# rppH RNA pyrophosphohydrolase in Escherichia coli

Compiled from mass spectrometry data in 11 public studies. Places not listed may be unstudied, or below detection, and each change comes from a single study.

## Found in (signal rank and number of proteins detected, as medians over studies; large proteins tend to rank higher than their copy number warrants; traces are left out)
* cultured cells | no. 1600 of 2500 (7 studies, 1200 to 1600)
* cultured cells (Escherichia coli with Escherichia virus T7) | no. 1700 of 2700 (1 study)

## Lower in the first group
* norvaline added vs no addition, editing-deficient IleRS [Escherichia coli K-12 cells]: 1.8-fold (n=4)
* exponential phase vs lag phase [OOPS interphase (protein-RNA adducts) from UV-cross-linked Escherichia coli K-12 DH5α cells grown in M9LB medium]: 1.4-fold (n=3)

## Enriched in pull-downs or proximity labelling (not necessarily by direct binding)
* Resc4 pull-down vs column without bait [soluble lysate of Escherichia coli on Ni-NTA columns]: quantified only in Resc4 bait (n=2)